Mus musculus 60 kDa heat shock protein, mitochondrial (Hspd1) [P63038] (entries 1 to 224 of 673)

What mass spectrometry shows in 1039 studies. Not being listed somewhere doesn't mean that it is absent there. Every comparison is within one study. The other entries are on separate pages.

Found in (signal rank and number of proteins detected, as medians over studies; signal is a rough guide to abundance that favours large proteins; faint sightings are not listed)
B16-F10 cells | #3 of 7400 (1 study)
KPK cells | #3 of 3700 (1 study)
Y1 cells | #3 of 3400 (1 study)
KP-1 cells | #4 of 3600 (1 study)
colon epithelium (Mus musculus with Citrobacter rodentium) | #8 of 6300 (1 study)
kidney tubules | #8 of 6100 (2 studies, 7 to 10)
ML-1 cells | #11 of 7000 (1 study)
LM3 cells | #10 of 5800 (1 study)
hepatoma cells | #13 of 8600 (1 study)
mIMCD-3 cells | #10 of 5100 (2 studies, 6 to 14)
kidney medullary cells | #10 of 4200 (1 study)
embryo head | #14 of 7400 (1 study)
blood progenitor cells | #15 of 8300 (1 study)
lymph node T cells | #14 of 7000 (1 study)
granulosa cells | #10 of 3200 (1 study)
cortical neurons (Mus musculus with West Nile virus) | #13 of 4800 (1 study)
colon epithelial cells | #13 of 4700 (5 studies, 4 to 28)
fetal liver HSPCs | #12 of 3800 (1 study)
PMJ2-R cells | #4 of 370 (1 study)
head | #17 of 5800 (1 study)
Renca cells | #7 of 920 (1 study)
somites | #20 of 7500 (1 study)
embryonic stem cells | #17 of 4900 (26 studies, middle half 14 to 68)
retinal progenitor cells | #17 of 4700 (1 study)
LLC cells | #19 of 5500 (1 study)
CLU177 cells | #17 of 4100 (1 study)
intestinal organoids | #18 of 4600 (3 studies, 8 to 19)
lymph node fibroblastic reticular cells | #14 of 2800 (1 study)
B16 cells | #20 of 5600 (1 study)
Purkinje cells | #14 of 2600 (1 study)
Neuro-2a cells | #20 of 5200 (4 studies, 15 to 70)
anterior presomitic mesoderm | #24 of 7500 (1 study)
mixed forebrain culture | #16 of 3300 (1 study)
posterior presomitic mesoderm | #25 of 7400 (1 study)
gastruloids | #21 of 5000 (1 study)
NIH-3T3 cells | #19 of 4100 (10 studies, middle half 16 to 46)
Pfa1 cells | #19 of 4100 (1 study)
spinal cord neural stem cells | #22 of 5400 (1 study)
Hoxb8 progenitor cells | #21 of 4800 (1 study)
RIL-175 cells | #14 of 1900 (1 study)
activated B cells | #28 of 7800 (2 studies, 20 to 37)
immortalized macrophages | #19 of 3400 (2 studies, 17 to 21)
colon crypt stem cells | #13 of 1600 (1 study)
CT26 cells | #15 of 2100 (1 study)
fibroblasts | #26 of 6400 (2 studies, 16 to 37)
Th17 cells | #22 of 4600 (2 studies, 19 to 26)
hepatocytes | #20 of 3600 (6 studies, 5 to 53)
muscle satellite cells | #18 of 2700 (1 study)
BV-2 cells | #27 of 6000 (5 studies, 6 to 69)
gastric epithelial cells | #23 of 4400 (1 study)
type II pneumocytes | #14 of 1600 (1 study)
pancreatic cancer organoids | #25 of 5100 (1 study)
NCU10K cells | #21 of 3600 (1 study)
spermatocytes | #30 of 7000 (1 study)
pancreatic epithelial cells | #27 of 5400 (1 study)
kidney | #25 of 4600 (29 studies, middle half 19 to 60)
colon absorptive progenitor cells | #15 of 1600 (1 study)
blastocyst | #24 of 4200 (5 studies, 17 to 54)
preCFU-E bone marrow progenitors | #25 of 4400 (1 study)
MPC3 cells | #19 of 2500 (1 study)
activated splenocytes | #27 of 5000 (1 study)
embryo | #28 of 5400 (2 studies, 14 to 43)
Hoxb8-FL cells | #20 of 2600 (1 study)
lung fibroblasts | #33 of 7100 (1 study)
spermatogonia | #31 of 5900 (2 studies, 26 to 36)
cancer-associated fibroblasts | #30 of 5500 (1 study)
mini-oocytes | #34 of 6000 (1 study)
intestinal epithelial cells | #38 of 7300 (1 study)
MEF cells | #32 of 5100 (1 study)
lung adenocarcinoma cells | #34 of 5500 (1 study)
iKras PDAC cells | #33 of 5100 (1 study)
hippocampal graft (Homo sapiens with Mus musculus) | #41 of 7600 (1 study)
ovary | #40 of 6900 (2 studies, 17 to 62)
CGR8 cells | #37 of 6000 (1 study)
cultured hippocampal neurons | #32 of 4400 (1 study)
BMA3.1A7 cells | #36 of 5500 (1 study)
MutuDC cells | #41 of 6400 (1 study)
osteoclasts | #30 of 3400 (1 study)
olfactory bulb | #31 of 3600 (3 studies, 31 to 43)
E0771 cells | #40 of 6000 (1 study)
EpH4 cells | #22 of 1800 (1 study)
RAW264.7 cells | #32 of 3800 (6 studies, 25 to 70)
lung tumor-derived cells | #23 of 1800 (1 study)
brown adipose tissue | #34 of 3800 (12 studies, middle half 28 to 74)
LSK hematopoietic stem and progenitor cells | #22 of 1500 (1 study)
B cells | #44 of 6000 (3 studies, 5 to 100)
colon enterocytes | #22 of 1500 (1 study)
Ba/F3 cells | #40 of 4900 (3 studies, 15 to 80)
MH22a cells | #46 of 6300 (1 study)
cardiac endothelial cells | #27 of 2100 (1 study)
neural stem cells | #36 of 3600 (4 studies, 12 to 60)
ventral tegmental area | #34 of 3200 (1 study)
spinal cord stem cell cultures | #42 of 4900 (1 study)
full-grown oocytes | #34 of 3200 (2 studies, 33 to 35)
prefrontal cortex | #46 of 5600 (4 studies, 34 to 66)
kidney (Mus musculus with Mouse kidney parvovirus) | #28 of 2100 (1 study)
reprogrammed hepatocytes | #38 of 3800 (1 study)
liver | #40 of 4300 (100 studies, middle half 22 to 68)
kidney cortex | #26 of 1800 (1 study)
cytotoxic T cells | #50 of 6600 (5 studies, 39 to 73)
tail tendon | #30 of 2300 (1 study)
cortical cultures (Mus musculus with Human alphaherpesvirus 1) | #40 of 4100 (1 study)
colon tuft cells | #18 of 830 (1 study)
diaphragm | #49 of 6100 (1 study)
hematopoietic progenitor cells | #51 of 6600 (1 study)
T-cell blasts | #41 of 4100 (1 study)
Pfa1 embryonic fibroblasts | #28 of 1900 (1 study)
sperm | #44 of 4200 (3 studies, 23 to 51)
pluripotent stem cells | #57 of 7000 (1 study)
colon secretory progenitor cells | #23 of 1100 (1 study)
lung tumor | #48 of 5000 (2 studies, 34 to 63)
late 1-cell embryo | #50 of 5200 (2 studies, 45 to 55)
primary neurons | #49 of 5000 (2 studies, 47 to 51)
late 2-cell embryo | #50 of 5200 (2 studies, 43 to 57)
IMG microglial cells | #62 of 7700 (2 studies, 59 to 65)
lacrimal gland | #27 of 1500 (1 study)
spleen B cells | #55 of 5900 (2 studies, 42 to 68)
small intestine epithelium | #48 of 4200 (2 studies, 44 to 52)
frontal cortex | #48 of 4200 (3 studies, 39 to 57)
preosteoclasts | #55 of 5600 (1 study)
pre-B cells | #40 of 3000 (2 studies, 32 to 49)
GT1-7 cells | #46 of 3700 (1 study)
CD8+ T cells | #61 of 6500 (15 studies, middle half 29 to 90)
morula | #38 of 2400 (4 studies, 32 to 94)
hematopoietic stem cells | #30 of 1500 (3 studies, 7 to 44)
MIN6 cells | #58 of 5600 (2 studies, 53 to 63)
pancreatic cancer cells | #66 of 7100 (1 study)
TtT/GF cells | #35 of 2000 (1 study)
immortalized bone marrow-derived macrophages | #53 of 4400 (5 studies, 31 to 150)
adipose tissue | #65 of 6500 (1 study)
small intestine | #58 of 5200 (3 studies, 49 to 320)
left ventricle | #58 of 4600 (7 studies, 32 to 120)
AML cells | #65 of 5600 (1 study)
pulmonary artery smooth muscle cells | #41 of 2200 (1 study)
T cells | #62 of 5100 (4 studies, 42 to 170)
germinal vesicle oocytes | #54 of 3800 (2 studies, 50 to 58)
intestine | #68 of 6000 (4 studies, 48 to 1200)
orthotopic ovarian tumor | #27 of 930 (1 study)
visceral adipose tissue | #70 of 6300 (2 studies, 37 to 100)
primary hepatocytes | #62 of 4900 (2 studies, 33 to 92)
8-cell embryo | #39 of 1900 (4 studies, 32 to 43)
abscess interface (Mus musculus with Staphylococcus aureus) | #42 of 2200 (1 study)
embryonic fibroblasts | #62 of 4800 (26 studies, middle half 41 to 94)
neural progenitor cells | #44 of 2400 (3 studies, 43 to 280)
tenocytes | #72 of 6200 (1 study)
heart infarct border zone | #50 of 2900 (1 study)
bone marrow pro/pre-B cells | #60 of 4200 (1 study)
suprachiasmatic nucleus | #36 of 1500 (1 study)
cortical neurons | #65 of 4900 (9 studies, middle half 17 to 110)
proximal colon | #72 of 5900 (1 study)
skin fibroblasts | #69 of 5400 (1 study)
submandibular gland | #59 of 3900 (1 study)
4-cell embryo | #40 of 1700 (4 studies, 36 to 45)
left atrium | #72 of 5300 (2 studies, 39 to 100)
embryonic heart ventricle | #22 of 500 (1 study)
cortical cultures | #51 of 2700 (2 studies, 39 to 63)
spleen | #77 of 6100 (13 studies, middle half 72 to 210)
MII oocytes | #61 of 3800 (4 studies, 43 to 140)
RAW264.7 cells (Mus musculus with Streptococcus suis) | #53 of 2800 (1 study)
spleen T cells | #58 of 3300 (1 study)
Hoxb8-derived neutrophils | #63 of 3900 (1 study)
activated T cells | #48 of 2300 (1 study)
neuroblastoma tumor | #92 of 8200 (2 studies, 65 to 120)
thalamus | #72 of 5200 (2 studies, 66 to 79)
preMegE bone marrow progenitors | #66 of 4200 (1 study)
oocytes and preimplantation embryos | #52 of 2600 (1 study)
1-cell embryo | #46 of 2000 (2 studies, 34 to 57)
splenic marginal zone B cells | #73 of 4900 (1 study)
heart left ventricle | #52 of 2500 (8 studies, middle half 32 to 66)
pericytes | #74 of 5000 (1 study)
2-cell embryo | #45 of 1800 (2 studies, 38 to 52)
distal colon | #81 of 6000 (1 study)
marginal zone B cells | #74 of 4900 (1 study)
sublingual gland | #66 of 3900 (1 study)
alveolar type 2 cells | #65 of 3700 (1 study)
right atrium | #80 of 5500 (2 studies, 45 to 110)
neocortex | #77 of 5100 (1 study)
induced regulatory T cells | #66 of 3800 (1 study)
hippocampal CA pyramidal cell layer | #66 of 3800 (1 study)
3T3-L1 adipocytes | #59 of 3000 (1 study)
forebrain | #74 of 4700 (2 studies, 60 to 89)
N9 microglia | #87 of 6300 (1 study)
AML12 cells | #71 of 4100 (3 studies, 15 to 89)
naive CD8+ T cells | #76 of 4700 (2 studies, 69 to 84)
epididymal white adipose tissue | #78 of 4800 (5 studies, 68 to 220)
dorsal root ganglion | #100 of 7900 (3 studies, 99 to 180)
CD4+ T cells | #88 of 6100 (9 studies, middle half 52 to 120)
bone marrow-derived dendritic cells (Mus musculus with Murine coronavirus) | #57 of 2600 (1 study)
reticulocytes | #51 of 2000 (1 study)
renal proximal tubule cells | #52 of 2000 (1 study)
cardiomyocytes | #46 of 1600 (4 studies, 25 to 77)
subcutaneous adipose tissue | #92 of 6200 (2 studies, 75 to 110)
striatum | #80 of 4700 (11 studies, middle half 64 to 120)
C2C12 cells | #92 of 6100 (2 studies, 44 to 140)
cecum | #77 of 4200 (1 study)
J774A.1 cells | #67 of 3200 (2 studies, 38 to 96)
middle cerebral artery | #39 of 1100 (1 study)
heart | #68 of 3300 (40 studies, middle half 38 to 110)
alveolar macrophages | #77 of 4000 (1 study)
hippocampal neurons | #100 of 7300 (2 studies, 51 to 160)
pancreatic islets | #91 of 5500 (7 studies, 21 to 270)
embryonic cerebral cortex | #97 of 6200 (2 studies, 64 to 130)
right ventricle | #86 of 4800 (4 studies, 37 to 120)
pancreatic beta cells | #66 of 2700 (2 studies, 11 to 120)
cerebral microvessels | #61 of 2300 (1 study)
brain | #84 of 4300 (47 studies, middle half 64 to 140)
cortico-hippocampal neurons | #79 of 3800 (1 study)
γδT17 cells | #100 of 6100 (1 study)
dentate gyrus | #80 of 3800 (2 studies, 42 to 120)
lens | #72 of 3100 (2 studies, 38 to 110)
small cell lung cancer cells | #99 of 5700 (1 study)
metaphase II oocytes | #53 of 1600 (1 study)
peritoneal exudate cells | #91 of 4700 (1 study)
liver-recruited macrophages | #91 of 4600 (1 study)
bEnd.3 cells | #98 of 5300 (2 studies, 41 to 160)
cerebral cortex | #90 of 4400 (16 studies, middle half 74 to 110)
cortical GFP-negative cells | #86 of 3900 (2 studies, 84 to 87)
MC3T3 cells | #30 of 480 (1 study)
forearm bone | #110 of 6400 (1 study)
primary myoblasts | #98 of 5000 (2 studies, 12 to 180)
thymus | #120 of 7800 (3 studies, 34 to 170)
NSC-34 cells | #110 of 6300 (1 study)
kidney abscess (Mus musculus with Staphylococcus aureus) | #64 of 2100 (1 study)
oocytes | #63 of 2000 (8 studies, middle half 17 to 79)